== RBP4 (Retinol-binding protein 4) in Macaca mulatta ==

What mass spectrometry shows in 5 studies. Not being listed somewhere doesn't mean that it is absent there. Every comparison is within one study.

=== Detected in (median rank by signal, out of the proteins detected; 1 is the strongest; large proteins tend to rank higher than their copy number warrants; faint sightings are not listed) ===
cerebrospinal fluid — rank 100 of 750 (1 study)
thyroid gland — rank 730 of 5000 (1 study)
carotid artery — rank 730 of 4500 (1 study)
seminal plasma — rank 530 of 1600 (1 study)

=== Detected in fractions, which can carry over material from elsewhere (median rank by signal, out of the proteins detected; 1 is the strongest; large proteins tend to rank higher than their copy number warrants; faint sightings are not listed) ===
amniotic fluid, depleted of abundant proteins — rank 110 of 1300 (1 study)
blood plasma, depleted of abundant proteins — rank 79 of 300 (1 study)